Title: Bacillus subtilis hprK, HPr kinase/phosphorylase [O34483]

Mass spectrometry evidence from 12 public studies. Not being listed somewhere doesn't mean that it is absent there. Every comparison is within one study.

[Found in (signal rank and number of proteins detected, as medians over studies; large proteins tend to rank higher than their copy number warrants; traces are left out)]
- pellicle biofilm: #680 of 2500 (1 study)
- cultured cells: #590 of 1700 (7 studies, 480 to 610)
- spores and germinating cells: #610 of 1500 (1 study)
- spores: #900 of 1500 (2 studies)

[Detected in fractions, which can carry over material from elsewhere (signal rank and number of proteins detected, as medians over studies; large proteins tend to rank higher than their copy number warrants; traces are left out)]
- cultured cells, soluble fraction: #330 of 1700 (1 study)

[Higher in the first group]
- subtilin-induced IsaA production (2 h) vs non-induced, in crude membrane fraction of Bacillus subtilis 168 carrying pRAG3::isaA grown in LB medium: quantified only in IsaA induced (n=3)

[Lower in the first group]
- ymcA deletion vs (p)ppGpp0 parent, late exponential phase, in Bacillus subtilis 168 cells grown in LB: 1.8× (n=4)